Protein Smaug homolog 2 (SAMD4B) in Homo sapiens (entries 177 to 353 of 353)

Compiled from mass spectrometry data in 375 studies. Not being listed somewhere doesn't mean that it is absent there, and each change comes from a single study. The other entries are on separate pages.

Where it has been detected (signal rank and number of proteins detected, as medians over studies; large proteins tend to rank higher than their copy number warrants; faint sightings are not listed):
• SCaBER cells  #3800 of 5400 (1 study)
• NB1 cells  #4700 of 8300 (2 studies, 4000 to 5400)
• VL-17A cells  #4000 of 6100 (1 study)
• HT-29 cells  #5100 of 9400 (2 studies, 4700 to 5400)
• breast tumor  #4300 of 6700 (1 study)
• MIA PaCa-2 cells  #4100 of 6100 (5 studies, 2300 to 4500)
• LNCaP cells  #4900 of 8800 (1 study)
• cerebral organoids  #4300 of 6800 (5 studies, 3500 to 5300)
• trophectoderm-like cells  #4900 of 8600 (1 study)
• THP-1 cells  #4100 of 6000 (1 study)
• SNU-C5 cells  #4700 of 8000 (1 study)
• LS1034 cells  #4700 of 7900 (1 study)
• K562 cells  #4600 of 7500 (9 studies, middle half 4500 to 4700)
• SNU-C5 cells (Homo sapiens with Escherichia coli)  #5100 of 9100 (1 study)
• H1299 cells  #4600 of 7500 (2 studies, 4600 to 4700)
• NCI-H2030 cells  #4800 of 7900 (1 study)
• A431 cells  #4800 of 8000 (2 studies, 4300 to 5200)
• pancreas  #4300 of 6400 (1 study)
• MM.1S cells  #4900 of 8300 (1 study)
• HAP1 cells  #4600 of 7200 (7 studies, 2800 to 5700)
• A-498 cells  #4600 of 7400 (1 study)
• RCC4 cells  #4300 of 6300 (1 study)
• osteosarcoma cells  #4600 of 7100 (1 study)
• cancer-associated fibroblasts  #4400 of 6700 (2 studies, 4100 to 4800)
• cardiac organoids  #4400 of 6600 (1 study)
• SW620 cells  #4800 of 7900 (1 study)
• LP-1 cells  #4900 of 8100 (1 study)
• DLD-1 cells  #5200 of 9300 (2 studies, 4900 to 5600)
• GP2d cells  #4300 of 6200 (1 study)
• iPSC-derived cardiac cells  #4500 of 6800 (1 study)
• iPSC-derived endothelial cells  #4500 of 6700 (1 study)
• HFFF2 cells  #4500 of 6700 (1 study)
• T24 cells  #4800 of 7700 (2 studies, 3800 to 5900)
• LS180 cells  #5800 of 11000 (1 study)
• MCF10A cells  #4800 of 7400 (3 studies, 2500 to 6400)
• HMC3 cells  #5000 of 8200 (1 study)
• iPSC-derived retinal pigment epithelium  #4800 of 7600 (1 study)
• MFM223 and MDA-MB-231 cells  #4600 of 6900 (1 study)
• HaCaT cells  #4500 of 6600 (1 study)
• colorectal tumor  #5600 of 10000 (1 study)
• HaCaT cells (Homo sapiens with Human alphaherpesvirus 1)  #4500 of 6600 (1 study)
• Jurkat cells  #5000 of 8100 (2 studies, 4400 to 5600)
• melanoma cells  #4900 of 7400 (1 study)
• IMR-90 cells  #4900 of 7500 (1 study)
• lymphoma cell lines  #5400 of 9100 (1 study)
• OV231 cells  #4800 of 7200 (1 study)
• exocrine pancreas  #4700 of 6700 (1 study)
• mammary xenograft tumor (Homo sapiens with Mus musculus)  #5100 of 8100 (1 study)
• NALM-6 cells  #5200 of 8100 (1 study)
• skin organoid epidermis  #4800 of 7100 (1 study)
• Huh7 cells  #5900 of 10000 (2 studies, 5800 to 6000)
• articular chondrocytes  #4900 of 7200 (1 study)
• KYSE-270 cells  #5300 of 8300 (1 study)
• NCI-H660 cells  #5700 of 9500 (1 study)
• SK-MEL-2 cells  #5300 of 8000 (1 study)
• 293T cells  #5200 of 7600 (1 study)
• iPSC-derived dopaminergic neurons  #5600 of 8800 (1 study)
• 293T cells (Homo sapiens with Severe acute respiratory syndrome coronavirus 2)  #5200 of 7600 (1 study)
• lung endothelial cells  #5500 of 8500 (1 study)
• endothelial colony forming cells  #5500 of 8300 (1 study)
• OCI-Ly1 cells  #5400 of 7900 (1 study)
• PSN1 cells  #5800 of 8900 (1 study)
• blood outgrowth endothelial cells  #5600 of 8300 (1 study)
• HMy2.C1R cells  #5400 of 7700 (1 study)
• kidney endothelial cells  #5700 of 8500 (1 study)
• Merkel cell carcinoma xenograft tumor (Homo sapiens with Mus musculus)  #6400 of 11000 (1 study)
• cardiac endothelial cells  #5700 of 8400 (1 study)
• liver endothelial cells  #5700 of 8400 (1 study)
• aortic endothelial cells  #5800 of 8600 (1 study)
• brain endothelial cells  #5800 of 8500 (1 study)
• HUVEC  #6000 of 8900 (2 studies, 5500 to 6500)

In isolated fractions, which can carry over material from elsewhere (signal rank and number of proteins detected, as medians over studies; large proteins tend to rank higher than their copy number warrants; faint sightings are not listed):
• HEK293T cells, microsomes  #840 of 5600 (1 study)
• fibroblasts, organelles (Homo sapiens with Murine respirovirus)  #1800 of 6700 (1 study)
• fibroblasts, organelles  #2000 of 6700 (1 study)

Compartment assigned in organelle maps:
• nucleus  U2OS cells, NCI-H1975 cells, CFBE41o- cells

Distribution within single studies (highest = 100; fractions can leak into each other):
• thyroid cancer cells 100, pleura cancer cell lines 86, central nervous system cancer cell lines 80, biliary tract cancer cell lines 78, down to haematopoietic and lymphoid cancer cell lines 41
• HCC1599 cells 100, HCC1937 cells 56, MDA-MB-468 cells 52, MDA-MB-231 cells 43, down to HCC2157 cells 36
• G-361 cells 100, SK-MEL-1 cells 56, A375 cells 56, RPMI-7951 cells 56, down to SK-MEL-3 cells 24
• SU.86.86 cells 100, COR-L24 cells 83, TT cells 45, KYSE-270 cells 21
• SK-N-AS cells 100, HEK293T cells 92, CAL-33 cells 81, Jurkat cells 36
• BLM cells 100, LPS141 cells 97, SK-MEL-147 cells 82, MCF7 cells 76, down to NCI-H1975 cells 28
• PANC-1 cells 100, Panc 10.05 cells 15, MIA PaCa-2 cells 15, SW1990 cells 5, down to AsPC-1 cells 2
• NIH:OVCAR-3 cells 100, OVSAHO cells 26, KURAMOCHI cells 23, SK-OV-3 cells 22, down to CaOV3 cells 7

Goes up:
• triple-negative breast tumor vs matched adjacent non-tumor tissue — surgically resected breast tissue from patients with triple-negative breast cancer — 1.7-fold (n=9)
• YRDC knockdown vs control knockdown, both in high threonine medium — human GSC456 glioblastoma stem cells — 1.4-fold (n=4)
• day 60 vs day 5 of maturation, cTnC D65A mutant — human iPSC-derived cardiomyocytes — 2.2-fold (n=3)
• PMA vs untreated, in SNORD91A-inactivated cells — human K562 cells with SNORD91A gene inactivated — 1.6-fold (n=4)
• hepatocellular carcinoma tumor vs adjacent non-tumor tissue — liver tissue from patients with hepatocellular carcinoma — 2.2-fold (n=124)
• MALAT1 knockdown vs negative control — human LM3 hepatocellular carcinoma cells — 2.4-fold (n=3)
• large cell neuroendocrine carcinoma vs adenocarcinoma — early-stage non-small cell lung cancer tumours — 1.3-fold (n=10)
• PMA vs untreated — human MO3.13 oligodendroglial cell line — 1.7-fold (n=3)
• ONECUT2 induction with doxycycline vs uninduced — human NCI-H510 small cell lung cancer cells with doxycycline-inducible ONECUT2 — 2.1-fold (n=4)
• differentiated vs undifferentiated, wild type — human SH-SY5Y neuroblastoma cells — 1.7-fold (n=3)
• retinoic acid then retinoic acid plus TPA in 10% FBS for 6 days vs undifferentiated — human SH-SY5Y neuroblastoma cells — 1.6-fold (n=3)
• Semliki Forest virus infection vs mock — human THP-1 cells — 2.4-fold (n=4)
• prostratin vs untreated — human U1 promonocytic cells latently infected with HIV-1 — 1.6-fold (n=3)

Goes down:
• CR-1-31-B (10 nM, 36 h) vs DMSO — human A375 melanoma cells — 1.8-fold (n=4)
• CR-1-31-B (10 nM, 36 h) vs DMSO — BRAF-inhibitor-resistant human A375R melanoma cells selected with PLX4032 — 1.7-fold (n=4)
• cortical organoids (IDMA medium) vs undifferentiated iPSCs — 10-week cortical organoids differentiated from human induced pluripotent stem cells vs human induced pluripotent stem cells (UCLiOO017-A-1 line) — 4.2-fold (n=3)
• cortical organoids (BrainPhys medium) vs undifferentiated iPSCs — 10-week cortical organoids differentiated from human induced pluripotent stem cells vs human induced pluripotent stem cells (UCLiOO017-A-1 line) — 30-fold (n=3)
• doxycycline-induced EWSR1-ERG knockdown vs untreated — human EW-3 Ewing sarcoma cells with doxycycline-inducible EWSR1-ERG shRNA — 2.2-fold (n=3)
• HSV-1 infection 72 h vs 0 h — human gingival fibroblasts cultured in vitro — 1.5-fold (n=3)
• NDUFB10 knockout vs wild type — human HEK293T cells — 1.8-fold (n=3)
• simvastatin (25 µM, 48 h) vs vehicle control — human HepG2 cells — quantified only in control (n=3, technical repeats)
• serum starvation (0.01% FBS, 1 day) vs complete medium — proliferative early-passage human IMR90 lung fibroblasts — 1.6-fold (n=3)
• induced hepatocytes vs iPSCs, both control — induced hepatocytes differentiated from human iPSCs in culture vs human induced pluripotent stem cells — 1.5-fold (n=5)
• day 7 of neuronal induction vs undifferentiated iPSCs — human iPSC-derived cells carrying doxycycline-inducible NGN2, cultured feeder-free — 2.2-fold (n=3)
• day 14 of neuronal induction vs undifferentiated iPSCs — human iPSC-derived cells carrying doxycycline-inducible NGN2, cultured feeder-free — 1.9-fold (n=3)
• day 7 of neuronal differentiation vs undifferentiated iPSCs — human KOLF2.1J iPSCs differentiated into neurons in culture — 1.6-fold (n=5)
• day 14 of neuronal differentiation vs undifferentiated iPSCs — human KOLF2.1J iPSCs differentiated into neurons in culture — 1.6-fold (n=5)
• day 21 of neuronal differentiation vs undifferentiated iPSCs — human KOLF2.1J iPSCs differentiated into neurons in culture — 1.6-fold (n=5)
• day 28 of neuronal differentiation vs undifferentiated iPSCs — human KOLF2.1J iPSCs differentiated into neurons in culture — 1.5-fold (n=5)
• day 7 of differentiation vs day 0 iPSCs — human Ff-I01 iPSCs differentiated into hepatocyte-like cells in 2D culture — 1.8-fold (n=3)
• day 9 of differentiation vs day 0 iPSCs — human Ff-I01 iPSCs differentiated into hepatocyte-like cells in 2D culture — 1.4-fold (n=3)
• day 11 of differentiation vs day 0 iPSCs — human Ff-I01 iPSCs differentiated into hepatocyte-like cells in 2D culture — 1.5-fold (n=3)
• day 13 of differentiation vs day 0 iPSCs — human Ff-I01 iPSCs differentiated into hepatocyte-like cells in 2D culture — 1.5-fold (n=3)
• day 17 of differentiation vs day 0 iPSCs — human Ff-I01 iPSCs differentiated into hepatocyte-like cells in 2D culture — 3.4-fold (n=2)
• STARD7 shRNA knockdown vs control shRNA — human MCF7 breast cancer cells — 2.2-fold (n=3)
• PLXNB2 siRNA knockdown vs control siRNA, both as clusters — human MDA-MB-231 breast cancer cells — 1.7-fold (n=3)
• day 10 vs day 1 of differentiation, without IGF1 — primary human myotubes differentiated in culture from skeletal muscle myoblasts in serum-free medium — 1.5-fold (n=4)
• day 10 vs day 1 of differentiation, with IGF1 — primary human myotubes differentiated in culture from skeletal muscle myoblasts in serum-free medium — 1.9-fold (n=4)
• IFN-γ (48 h) vs no IFN-γ, both with negative control siRNA — human NCI-H1944 lung adenocarcinoma cells — 1.3-fold (n=3)
• BCL2 inhibitor (72 h) vs DMSO — human high-grade serous ovarian cancer cells — 1.7-fold (n=3)
• day 59 duct-like organoids vs day 13 pancreatic progenitors — pancreatic cells differentiated in vitro from human embryonic stem cell line HUES8 — 1.6-fold (n=3)
• 500 nM brequinar (7 days) vs DMSO — human PaTu-8902 pancreatic cancer cells — 1.4-fold (n=3)
• 5 uM brequinar (7 days) vs DMSO — human PaTu-8902 pancreatic cancer cells — 1.6-fold (n=3)
• KSFM vs MEM culture medium in RWPE-1 cells — human RWPE-1 benign prostate epithelial cells — 1.6-fold (n=3)
• EL133 vs DMSO — human U2OS cells — 1.7-fold (n=4)
• EL133 vs Bardoxolone — human U2OS cells — 1.6-fold (n=4)

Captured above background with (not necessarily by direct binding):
• PIH1D1 BioID vs EGFP BioID, with FBS — streptavidin pull-downs of BioID-labelled proteins from human Flp-In T-REx 293 cells — quantified only in PIH1D1 FBS (n=3)
• PIH1D1 BioID vs EGFP BioID, starvation — streptavidin pull-downs of BioID-labelled proteins from human Flp-In T-REx 293 cells — quantified only in PIH1D1 starved (n=3)
• RNA1.2 sense probe vs antisense probe — lncRNA RAP-MS pull-downs from human foreskin fibroblasts lytically infected with HCMV Toledo — quantified only in RNA1.2 sense (n=2)
• wild-type TTP-APEX2 pull-down vs GFP-APEX2 control — streptavidin pull-downs of APEX2-labelled proteins from doxycycline-induced human HEK293T cells expressing APEX2 fusion constructs — 2.1-fold (n=3)
• CDK11 pull-down vs rabbit IgG, DMSO-treated cells — pull-downs from nuclear and chromatin lysates of human THP-1 cells — quantified only in CDK11 DMSO (n=3)
• CDK11 pull-down vs rabbit IgG, OTS964-treated cells — pull-downs from nuclear and chromatin lysates of human THP-1 cells — quantified only in CDK11 OTS964 (n=3)
• MX2-TurboID fusion vs TurboID released from MX2 (T2A control), no interferon — streptavidin pull-downs of biotinylated proteins from human U87-MG cells expressing doxycycline-induced MX2 constructs with TurboID — 62-fold (n=4)
• MX2-TurboID fusion vs TurboID released from MX2 (T2A control), both infected with HSV-1 — streptavidin pull-downs of biotinylated proteins from human U87-MG cells expressing doxycycline-induced MX2 constructs with TurboID — 42-fold (n=4)

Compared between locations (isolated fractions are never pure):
• nuclear fraction vs cytoplasmic fraction — Homo sapiens HEK293F cells — 3.3-fold lower (n=4)
• microsomes vs cell lysate — human HEK293T cells expressing cleavable epitope-tagged SEC61b — 1.5-fold higher (n=3)
• KURAMOCHI vs NIHOVCAR3 cells — Homo sapiens — 4-fold lower (n=6)
• fibroblast-like synoviocytes vs mesenchymal stromal cells — Homo sapiens — 1.8-fold higher (n=5)

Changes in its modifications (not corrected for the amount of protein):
• K529 GlyGly(K) remnant of ubiquitin and ISG15 conjugation (Q5PRF9): ISG15 knockdown vs control — lipid droplets isolated from oleic acid-treated, Mycobacterium tuberculosis-infected human THP-1 macrophages — 7.8-fold lower (n=3)
• S172 phosphorylation (Q5PRF9): 10% serum (10 min) vs untreated — human cardiac myocytes (HCM) in culture — 1.7-fold higher (n=4)
• S172 phosphorylation (Q5PRF9): vvDD-IL2 vaccinia virus infection vs mock — human PANC-1 pancreatic carcinoma cells — 1.4-fold lower (n=4)
• S238 phosphorylation (Q5PRF9): 10% serum (10 min) vs untreated — human BT-474 cells — 1.8-fold lower (n=4)
• S238 phosphorylation (Q5PRF9): 10% serum (10 min) vs untreated — human ML-1 cells — 1.5-fold higher (n=4)
• S243 phosphorylation (Q5PRF9): 10% serum (10 min) vs untreated — human DLD-1 cells — 53-fold higher (n=4)
• S252 phosphorylation (Q5PRF9): 10% serum (10 min) vs untreated — human BT-474 cells — 1.5-fold higher (n=4)
• S271 phosphorylation (Q5PRF9): 10% serum (10 min) vs untreated — human BT-474 cells — 25-fold higher (n=4)
• S271 phosphorylation (Q5PRF9): 10% serum (10 min) vs untreated — human cardiac myocytes (HCM) in culture — 2.3-fold higher (n=4)
• S271 phosphorylation (Q5PRF9): MRTX1257 (24 h) vs DMSO — human NCI-H358 lung cancer cells — 1.8-fold lower (n=4)
• S271 phosphorylation (Q5PRF9): 10% serum (10 min) vs untreated — human HaCaT cells — 22-fold higher (n=4)
• S271 phosphorylation (Q5PRF9): FGF4 (1 h) vs untreated — human MCF-7 breast cancer cells — 2.2-fold higher (n=3)
• S271 phosphorylation (Q5PRF9): MRTX1257 (24 h) vs DMSO — human MIA PaCa-2 pancreatic cancer cells — 1.5-fold lower (n=4)
• S271 phosphorylation (Q5PRF9): 10% serum (10 min) vs untreated — human ML-1 cells — 1.8-fold higher (n=4)
• S271 phosphorylation (Q5PRF9): cisplatin for 24 h vs untreated, V5-CT45 cells — human OVCAR5 ovarian cancer cells — 1.7-fold higher (n=4)
• S271 phosphorylation (Q5PRF9): okadaic acid vs untreated — human retinal pigment epithelial cells — 1.6-fold lower (n=3)
• S271 phosphorylation (Q5PRF9): 2 µM rosiglitazone vs solvent control — differentiated human SGBS adipocytes at day 12 — 2.5-fold higher (n=4)
• S271 phosphorylation (Q5PRF9): hypoxia and glucose deprivation vs normoxia and glucose-replete — human T24 bladder cancer cells — 2.1-fold lower (n=3)
• S557 phosphorylation (Q5PRF9): okadaic acid vs untreated — human retinal pigment epithelial cells — 1.6-fold higher (n=3)
• S592 phosphorylation (Q5PRF9): 10% serum (10 min) vs untreated — human BT-474 cells — 2.9-fold higher (n=4)
• S592 phosphorylation (Q5PRF9): 10% serum (10 min) vs untreated — human cardiac myocytes (HCM) in culture — 2.2-fold higher (n=4)
• S592 phosphorylation (Q5PRF9): 10% serum (10 min) vs untreated — human HaCaT cells — 8.8-fold higher (n=4)
• S592 phosphorylation (Q5PRF9): Salmonella infection (30 min) vs uninfected — human HCT116 cells — 1.5-fold higher (n=3)
• S592 phosphorylation (Q5PRF9): 10% serum (10 min) vs untreated — human ML-1 cells — 2.5-fold higher (n=4)
• S592 phosphorylation (Q5PRF9): DYRK1B-SFB overexpression (doxycycline, 36 h) vs DYRK1B control line — human RPE1 epithelial cells — 1.3-fold higher (n=2)
• S592 phosphorylation (Q5PRF9): trametinib (1 µM, 2 h) vs DMSO — human WM239a melanoma cells stably expressing BRAF V600E — 3.8-fold lower (n=4)
• S600 phosphorylation (Q5PRF9): 10% serum (10 min) vs untreated — human BT-474 cells — 2-fold higher (n=4)
• S600 phosphorylation (Q5PRF9): 10% serum (10 min) vs untreated — human DLD-1 cells — 2.7-fold higher (n=4)
• S607 phosphorylation (Q5PRF9): 10% serum (10 min) vs untreated — human BT-474 cells — 2.1-fold higher (n=4)
• S607 phosphorylation (Q5PRF9): 10% serum (10 min) vs untreated — human cardiac myocytes (HCM) in culture — 13-fold higher (n=4)
• S607 phosphorylation (Q5PRF9): 10% serum (10 min) vs untreated — human DLD-1 cells — 2.3-fold higher (n=4)
• S607 phosphorylation (Q5PRF9): 10% serum (10 min) vs untreated — human HaCaT cells — 4.7-fold higher (n=4)
• S607 phosphorylation (Q5PRF9): 10% serum (10 min) vs untreated — human ML-1 cells — 1.8-fold higher (n=4)
• S607 phosphorylation (Q5PRF9): vvDD-IL2 vaccinia virus infection vs mock — human PANC-1 pancreatic carcinoma cells — 1.4-fold lower (n=4)
• S607 phosphorylation (Q5PRF9): LB-100 (4 µM, 12 h) vs untreated — human SW-480 colorectal adenocarcinoma cells — 2.5-fold higher (n=4)
• S628 phosphorylation (Q5PRF9): 30 min anti-IgM stimulation vs unstimulated, both with DMSO solvent — human BL-2 Burkitt lymphoma cells — 1.6-fold higher (n=2)